## protein disulfide-isomerase (GLYMA_02G014000), Glycine max

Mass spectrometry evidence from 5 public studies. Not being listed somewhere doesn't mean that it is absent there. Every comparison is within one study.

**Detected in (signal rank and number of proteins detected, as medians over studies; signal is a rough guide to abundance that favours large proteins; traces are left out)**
- radicle; rank 160 of 3100 (1 study)
- root; rank 230 of 5500 (1 study)
- tempeh (microbial community with Glycine max); rank 500 of 1100 (1 study)
- leaf; rank 1100 of 4500 (2 studies, 460 to 1700)